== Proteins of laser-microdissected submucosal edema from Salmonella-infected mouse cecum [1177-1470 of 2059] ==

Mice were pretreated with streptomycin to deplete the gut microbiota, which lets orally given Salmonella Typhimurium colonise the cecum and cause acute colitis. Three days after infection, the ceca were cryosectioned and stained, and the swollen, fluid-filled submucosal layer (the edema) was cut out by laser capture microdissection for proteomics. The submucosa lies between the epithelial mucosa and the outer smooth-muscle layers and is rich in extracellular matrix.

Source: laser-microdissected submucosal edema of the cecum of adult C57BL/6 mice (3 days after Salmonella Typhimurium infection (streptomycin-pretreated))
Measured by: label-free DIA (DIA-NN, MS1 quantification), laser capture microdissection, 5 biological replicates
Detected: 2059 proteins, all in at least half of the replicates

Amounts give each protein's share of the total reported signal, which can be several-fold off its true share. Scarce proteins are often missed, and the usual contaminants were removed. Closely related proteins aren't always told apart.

gene,protein,share (ppm),detected in
Stoml2,"Stomatin-like protein 2, mitochondrial",58,5/5
Cpd,Carboxypeptidase D,57,4/5
Ktn1,Kinectin,57,5/5
Fkbp4,Peptidyl-prolyl cis-trans isomerase FKBP4,57,4/5
G6pdx,Glucose-6-phosphate 1-dehydrogenase X,57,5/5
Abhd16a,Phosphatidylserine lipase ABHD16A,57,3/5
Usp5,Ubiquitin carboxyl-terminal hydrolase 5,57,5/5
Bub3,Mitotic checkpoint protein BUB3,57,5/5
Prpf6,Pre-mRNA-processing factor 6,57,4/5
Ndufb7,NADH dehydrogenase [ubiquinone] 1 beta subcomplex subunit 7,57,5/5
Cast,Calpastatin,57,5/5
Pdlim4,PDZ and LIM domain protein 4,57,5/5
Mrps23,Small ribosomal subunit protein mS23,57,5/5
Fbn2,Fibrillin-2,57,3/5
Itga1,Integrin alpha-1,57,5/5
Copg2,Coatomer subunit gamma-2,57,5/5
Oasl2,2'-5'-oligoadenylate synthase-like protein 2,57,5/5
Stxbp1,Syntaxin-binding protein 1,56,5/5
Capn2,Calpain-2 catalytic subunit,56,5/5
P4ha1,Prolyl 4-hydroxylase subunit alpha-1,56,5/5
Snx18,Sorting nexin-18,56,5/5
Trafd1,TRAF-type zinc finger domain-containing protein 1,56,5/5
Cd34,Hematopoietic progenitor cell antigen CD34,56,5/5
Pakap,PALM2-AKAP2 fusion protein,56,5/5
Nos2,"Nitric oxide synthase, inducible",56,4/5
Hnrnpul2,Heterogeneous nuclear ribonucleoprotein U-like protein 2,55,5/5
Btf3l4,Transcription factor BTF3 homolog 4,55,4/5
Golga5,Golgin subfamily A member 5,55,5/5
Tomm20,Mitochondrial import receptor subunit TOM20 homolog,55,4/5
Mtch1,Mitochondrial carrier homolog 1,55,5/5
Ptpn23,Tyrosine-protein phosphatase non-receptor type 23,55,5/5
Hnrnph2,Heterogeneous nuclear ribonucleoprotein H2,55,5/5
Dazap1,DAZ-associated protein 1,55,4/5
Tln2,Talin-2,55,5/5
Gatad2b,Transcriptional repressor p66-beta,55,5/5
Sf3b3,Splicing factor 3B subunit 3,55,5/5
Chp1,Calcineurin B homologous protein 1,54,5/5
Tor1aip1,Torsin-1A-interacting protein 1,54,5/5
Son,Protein SON,54,5/5
Edc4,Enhancer of mRNA-decapping protein 4,54,5/5
Psmd5,26S proteasome non-ATPase regulatory subunit 5,54,5/5
Hprt1,Hypoxanthine-guanine phosphoribosyltransferase,54,5/5
Cd5l,CD5 antigen-like,54,5/5
Arfgap2,ADP-ribosylation factor GTPase-activating protein 2,54,5/5
Pdap1,28 kDa heat- and acid-stable phosphoprotein,54,5/5
Efemp2,EGF-containing fibulin-like extracellular matrix protein 2,54,4/5
Clec10a,C-type lectin domain family 10 member A,54,5/5
Nedd4,E3 ubiquitin-protein ligase NEDD4,54,5/5
Eif2s2,Eukaryotic translation initiation factor 2 subunit 2,53,4/5
Tjp1,Tight junction protein 1,53,4/5
Gc,Vitamin D-binding protein,53,5/5
Clcc1,Chloride channel CLIC-like protein 1,53,3/5
Parva,Alpha-parvin,53,3/5
Timm50,Mitochondrial import inner membrane translocase subunit TIM50,53,5/5
Lyn,Tyrosine-protein kinase Lyn,53,5/5
Bag6,Large proline-rich protein BAG6,53,5/5
Slc25a12,"Electrogenic aspartate/glutamate antiporter SLC25A12, mitochondrial",53,5/5
Lnpep,Leucyl-cystinyl aminopeptidase,53,5/5
Rab21,Ras-related protein Rab-21,53,5/5
Ecpas,Proteasome adapter and scaffold protein ECM29,53,5/5
Hars1,"Histidine--tRNA ligase, cytoplasmic",52,5/5
Mtdh,Protein LYRIC,52,5/5
Srp54,Signal recognition particle subunit SRP54,52,5/5
Cacna2d1,Voltage-dependent calcium channel subunit alpha-2/delta-1,52,5/5
Cdh13,Cadherin-13,52,5/5
Napg,Gamma-soluble NSF attachment protein,52,5/5
Eif3e,Eukaryotic translation initiation factor 3 subunit E,52,5/5
Chil3,Chitinase-like protein 3,52,4/5
Plin4,Perilipin-4,52,3/5
Clic4,Chloride intracellular channel protein 4,52,5/5
Stxbp3,Syntaxin-binding protein 3,52,5/5
Drg1,Developmentally-regulated GTP-binding protein 1,52,5/5
Samm50,Sorting and assembly machinery component 50 homolog,52,5/5
Ddx6,Probable ATP-dependent RNA helicase DDX6,51,4/5
Cops8,COP9 signalosome complex subunit 8,51,4/5
Ndufb3,NADH dehydrogenase [ubiquinone] 1 beta subcomplex subunit 3,51,5/5
Hmgcl,"Hydroxymethylglutaryl-CoA lyase, mitochondrial",51,4/5
Vamp8,Vesicle-associated membrane protein 8,51,5/5
Vac14,Protein VAC14 homolog,51,5/5
Dynll1,"Dynein light chain 1, cytoplasmic",51,5/5
Ppp1r18,Phostensin,51,5/5
Lamtor2,Ragulator complex protein LAMTOR2,51,5/5
Taldo1,Transaldolase,51,5/5
Casp8,Caspase-8,50,4/5
Myadm,Myeloid-associated differentiation marker,50,4/5
Tmem43,Transmembrane protein 43,50,5/5
Clint1,Clathrin interactor 1,50,5/5
Lgals3bp,Galectin-3-binding protein,50,5/5
Endog,"Endonuclease G, mitochondrial",50,5/5
Mpp1,55 kDa erythrocyte membrane protein,50,5/5
Micos13,MICOS complex subunit MIC13,50,4/5
Aup1,Lipid droplet-regulating VLDL assembly factor AUP1,50,5/5
Mical1,[F-actin]-monooxygenase MICAL1,50,5/5
Nup98,Nuclear pore complex protein Nup98-Nup96,49,5/5
Reep5,Receptor expression-enhancing protein 5,49,4/5
Atad1,Outer mitochondrial transmembrane helix translocase,49,4/5
Galnt2,Polypeptide N-acetylgalactosaminyltransferase 2,49,5/5
Ces1c,Carboxylesterase 1C,49,5/5
Cc2d1a,Coiled-coil and C2 domain-containing protein 1A,49,5/5
Sdf2l1,Stromal cell-derived factor 2-like protein 1,49,5/5
Cd14,Monocyte differentiation antigen CD14,49,5/5
Ap2a1,AP-2 complex subunit alpha-1,49,5/5
Ddx1,ATP-dependent RNA helicase DDX1,49,5/5
Farsb,Phenylalanine--tRNA ligase beta subunit,49,5/5
Git1,ARF GTPase-activating protein GIT1,49,4/5
Col18a1,Collagen alpha-1(XVIII) chain,49,5/5
Sirpa,Tyrosine-protein phosphatase non-receptor type substrate 1,49,5/5
Npepps,Puromycin-sensitive aminopeptidase,49,5/5
Ociad1,OCIA domain-containing protein 1,48,5/5
Gpa33,Cell surface A33 antigen,48,5/5
Ccar1,Cell division cycle and apoptosis regulator protein 1,48,5/5
Cryl1,Lambda-crystallin homolog,48,5/5
Npm3,Nucleoplasmin-3,48,5/5
Smc4,Structural maintenance of chromosomes protein 4,48,4/5
Rps6ka3,Ribosomal protein S6 kinase alpha-3,48,4/5
Ncam1,Neural cell adhesion molecule 1,48,5/5
Atad3a,ATPase family AAA domain-containing protein 3A,48,3/5
Itsn2,Intersectin-2,48,5/5
Ppp1r9b,Neurabin-2,48,5/5
Ccdc88b,Coiled-coil domain-containing protein 88B,47,5/5
Cdipt,CDP-diacylglycerol--inositol 3-phosphatidyltransferase,47,5/5
Sart3,"Spliceosome associated factor 3, U4/U6 recycling protein",47,5/5
Oas3,2'-5'-oligoadenylate synthase 3,47,3/5
Ddx42,ATP-dependent RNA helicase DDX42,47,5/5
Rsl1d1,Ribosomal L1 domain-containing protein 1,47,5/5
Psmd6,26S proteasome non-ATPase regulatory subunit 6,47,5/5
Arhgef2,Rho guanine nucleotide exchange factor 2,47,5/5
Abce1,ATP-binding cassette sub-family E member 1,47,5/5
Glrx3,Glutaredoxin-3,47,3/5
Utrn,Utrophin,47,5/5
Ddx46,Probable ATP-dependent RNA helicase DDX46,47,5/5
Ptgs1,Prostaglandin G/H synthase 1,46,3/5
Tardbp,TAR DNA-binding protein 43,46,5/5
Pygb/Pygl,"Glycogen phosphorylase, brain form",46,5/5
Hsph1,Heat shock protein 105 kDa,46,5/5
Micu1,"Calcium uptake protein 1, mitochondrial",46,5/5
Nfkb2,Nuclear factor NF-kappa-B p100 subunit,46,5/5
Arl8a,ADP-ribosylation factor-like protein 8A,46,5/5
Hexb,Beta-hexosaminidase subunit beta,46,5/5
Sap18,Histone deacetylase complex subunit SAP18,46,5/5
Eif3h,Eukaryotic translation initiation factor 3 subunit H,46,5/5
Rbm39,RNA-binding protein 39,46,5/5
Chdh,"Choline dehydrogenase, mitochondrial",46,4/5
Zc3h4,Zinc finger CCCH domain-containing protein 4,46,5/5
Rdx,Radixin,46,5/5
Fkbp3,Peptidyl-prolyl cis-trans isomerase FKBP3,46,5/5
Picalm,Phosphatidylinositol-binding clathrin assembly protein,46,5/5
Luc7l,Putative RNA-binding protein Luc7-like 1,46,5/5
Col5a1,Collagen alpha-1(V) chain,46,5/5
Ndufa12,NADH dehydrogenase [ubiquinone] 1 alpha subcomplex subunit 12,46,5/5
Soat1,Sterol O-acyltransferase 1,46,3/5
Col4a1,Collagen alpha-1(IV) chain,45,5/5
C8b,Complement component C8 beta chain,45,5/5
Cspg4,Chondroitin sulfate proteoglycan 4,45,3/5
Arhgap17,Rho GTPase-activating protein 17,45,5/5
Impa1,Inositol monophosphatase 1,45,5/5
Pdlim2,PDZ and LIM domain protein 2,45,4/5
Macf1,"Microtubule-actin cross-linking factor 1, isoforms 1/2/3/4",45,5/5
Dars1,"Aspartate--tRNA ligase, cytoplasmic",45,5/5
Nedd8,Ubiquitin-like protein NEDD8,45,5/5
Itprid2,Protein ITPRID2,45,5/5
Atp6ap1,V-type proton ATPase subunit S1,44,3/5
Psmd2,26S proteasome non-ATPase regulatory subunit 2,44,5/5
Psmc1,26S proteasome regulatory subunit 4,44,5/5
Gpld1,Phosphatidylinositol-glycan-specific phospholipase D,44,5/5
Hnrnpd,Heterogeneous nuclear ribonucleoprotein D0,44,5/5
Itgal,Integrin alpha-L,44,5/5
Mad1l1,Mitotic spindle assembly checkpoint protein MAD1,44,5/5
Cops4,COP9 signalosome complex subunit 4,44,5/5
Ndufa7,NADH dehydrogenase [ubiquinone] 1 alpha subcomplex subunit 7,44,5/5
Mta2,Metastasis-associated protein MTA2,44,5/5
Aebp1,Adipocyte enhancer-binding protein 1,44,5/5
Asph,Aspartyl/asparaginyl beta-hydroxylase,44,4/5
Ighv4-1,Immunoglobulin heavy variable 4-1,44,5/5
C4bpa,C4b-binding protein,43,5/5
Trappc12,Trafficking protein particle complex subunit 12,43,4/5
Hip1r,Huntingtin-interacting protein 1-related protein,43,4/5
Rab10,Ras-related protein Rab-10,43,5/5
Kng2,Kininogen 2,43,5/5
Arap1,"Arf-GAP with Rho-GAP domain, ANK repeat and PH domain-containing protein 1",43,4/5
Inf2,Inverted formin-2,43,3/5
Nup133,Nuclear pore complex protein Nup133,43,4/5
Snrnp70,U1 small nuclear ribonucleoprotein 70 kDa,43,3/5
F5,Coagulation factor V,42,5/5
Srsf11,Serine and arginine-rich-splicing factor 11,42,5/5
Tpd52,Tumor protein D52,42,5/5
Ckap5,Cytoskeleton-associated protein 5,42,5/5
Mfap4,Microfibril-associated glycoprotein 4,42,4/5
Scg2,Secretogranin-2,42,5/5
Slc25a1,"Tricarboxylate transport protein, mitochondrial",42,4/5
Myo1g,Unconventional myosin-Ig,42,4/5
Gpi,Glucose-6-phosphate isomerase,42,5/5
Lbr,Delta(14)-sterol reductase LBR,42,4/5
Flii,Protein flightless-1 homolog,42,5/5
Trip11,Thyroid hormone receptor interactor 11,42,5/5
Nudc,Nuclear migration protein nudC,42,5/5
Prrc2c,Protein PRRC2C,42,5/5
Htra2,"Serine protease HTRA2, mitochondrial",42,5/5
Trip10,Cdc42-interacting protein 4,42,4/5
Maoa,Amine oxidase [flavin-containing] A,41,5/5
Ccdc22,Coiled-coil domain-containing protein 22,41,5/5
Cpn2,Carboxypeptidase N subunit 2,41,4/5
Ncf4,Neutrophil cytosol factor 4,41,5/5
Metap1,Methionine aminopeptidase 1,41,3/5
Tial1,Nucleolysin TIAR,41,5/5
Pura,Transcriptional activator protein Pur-alpha,41,4/5
Dtx3l,E3 ubiquitin-protein ligase DTX3L,41,5/5
Mapre2,Microtubule-associated protein RP/EB family member 2,41,4/5
Chmp2b,Charged multivesicular body protein 2b,41,4/5
Smpdl3b,Acid sphingomyelinase-like phosphodiesterase 3b,41,5/5
Fyb1,FYN-binding protein 1,41,4/5
Trim25,E3 ubiquitin/ISG15 ligase TRIM25,41,4/5
Ighv7-1,Immunoglobulin heavy variable 7-1,41,5/5
Etfdh,"Electron transfer flavoprotein-ubiquinone oxidoreductase, mitochondrial",41,4/5
Hspa4l,Heat shock 70 kDa protein 4L,41,3/5
Masp2,Mannan-binding lectin serine protease 2,41,4/5
Atp1b1,Sodium/potassium-transporting ATPase subunit beta-1,41,5/5
Inppl1,"Phosphatidylinositol 3,4,5-trisphosphate 5-phosphatase 2",41,5/5
Rab25,Ras-related protein Rab-25,41,3/5
Ckmt1,"Creatine kinase U-type, mitochondrial",40,4/5
Eif3k,Eukaryotic translation initiation factor 3 subunit K,40,5/5
Mrc1,Macrophage mannose receptor 1,40,5/5
Tst,Thiosulfate sulfurtransferase,40,4/5
Stau1,Double-stranded RNA-binding protein Staufen homolog 1,40,4/5
Poldip3,Polymerase delta-interacting protein 3,40,5/5
Stx5,Syntaxin-5,40,5/5
Ogt,UDP-N-acetylglucosamine--peptide N-acetylglucosaminyltransferase 110 kDa subunit,40,5/5
Plxnb2,Plexin-B2,40,5/5
Derpc,Decreased expression in renal and prostate cancer protein,40,5/5
Rbpms,RNA-binding protein with multiple splicing,40,5/5
Top2a,DNA topoisomerase 2-alpha,40,5/5
Ighv5-17,Immunoglobulin heavy variable 5-17,40,3/5
Ctsz,Cathepsin Z,40,5/5
Mat2a,S-adenosylmethionine synthase isoform type-2,40,5/5
Rrp1b,Ribosomal RNA processing protein 1 homolog B,40,5/5
Septin11,Septin-11,40,5/5
Sptlc1,Serine palmitoyltransferase 1,40,5/5
Aldh16a1,Aldehyde dehydrogenase family 16 member A1,39,4/5
Mrpl49,Large ribosomal subunit protein mL49,39,4/5
Tmem126a,Transmembrane protein 126A,39,4/5
Rbm8a,RNA-binding protein 8A,39,4/5
Apobr,Apolipoprotein B receptor,39,5/5
Mfap5,Microfibrillar-associated protein 5,39,4/5
Prpf4,U4/U6 small nuclear ribonucleoprotein Prp4,39,5/5
Rpf2,Ribosome production factor 2 homolog,39,5/5
Pes1,Pescadillo homolog,39,3/5
Rab1a,Ras-related protein Rab-1A,39,5/5
Ssbp1,"Single-stranded DNA-binding protein, mitochondrial",39,5/5
Ephx1,Epoxide hydrolase 1,39,5/5
Csde1,Cold shock domain-containing protein E1,39,4/5
Rad50,DNA repair protein RAD50,39,5/5
Nap1l4,Nucleosome assembly protein 1-like 4,39,5/5
Pcyox1,Prenylcysteine oxidase 1,39,5/5
Mrpl11,Large ribosomal subunit protein uL11m,38,5/5
Dnajb11,DnaJ homolog subfamily B member 11,38,5/5
Usp7,Ubiquitin carboxyl-terminal hydrolase 7,38,4/5
Ppa1,Inorganic pyrophosphatase,38,4/5
Fhl1,Four and a half LIM domains protein 1,38,3/5
Polr2a,DNA-directed RNA polymerase II subunit RPB1,38,5/5
Tpd52l2,Tumor protein D54,38,5/5
Golph3l,Golgi phosphoprotein 3-like,38,3/5
Aimp1,Aminoacyl tRNA synthase complex-interacting multifunctional protein 1,38,4/5
Rab43,Ras-related protein Rab-43,38,5/5
Arid1a,AT-rich interactive domain-containing protein 1A,38,5/5
Slk,STE20-like serine/threonine-protein kinase,38,4/5
Mcm3,DNA replication licensing factor MCM3,38,5/5
Ccdc124,Coiled-coil domain-containing protein 124,38,5/5
Ubxn4,UBX domain-containing protein 4,38,5/5
Rbm5,RNA-binding protein 5,38,4/5
Cpsf7,Cleavage and polyadenylation specificity factor subunit 7,38,4/5
Oas1a,2'-5'-oligoadenylate synthase 1A,38,4/5
Snrpb2,U2 small nuclear ribonucleoprotein B'',38,4/5
Hars2,"Histidine--tRNA ligase, mitochondrial",37,5/5
Mfap1a/Mfap1b,Microfibrillar-associated protein 1A,37,5/5
Pdgfra,Platelet-derived growth factor receptor alpha,37,5/5
Aldh9a1,4-trimethylaminobutyraldehyde dehydrogenase,37,5/5
Srprb,Signal recognition particle receptor subunit beta,37,4/5
Gk,Glycerol kinase,37,4/5
Myo9b,Unconventional myosin-IXb,37,3/5
Snrpa,U1 small nuclear ribonucleoprotein A,37,5/5
Yars1,"Tyrosine--tRNA ligase, cytoplasmic",37,5/5
H2-Q7,"H-2 class I histocompatibility antigen, Q7 alpha chain",37,5/5
Dctn3,Dynactin subunit 3,37,5/5
Ctbp1,C-terminal-binding protein 1,37,5/5
Sf3b1,Splicing factor 3B subunit 1,37,5/5
Ide,Insulin-degrading enzyme,37,4/5
Cd2ap,CD2-associated protein,37,5/5
Cdc73,Parafibromin,37,4/5
Pfkp,"ATP-dependent 6-phosphofructokinase, platelet type",37,3/5
Mgst1,Microsomal glutathione S-transferase 1,37,5/5
Sec24c,"Sec24-related gene family, member C (S. cerevisiae)",37,5/5
Lnpk,Endoplasmic reticulum junction formation protein lunapark,36,5/5
Imp3,U3 small nucleolar ribonucleoprotein protein IMP3,36,5/5
Lsp1,Lymphocyte-specific protein 1,36,5/5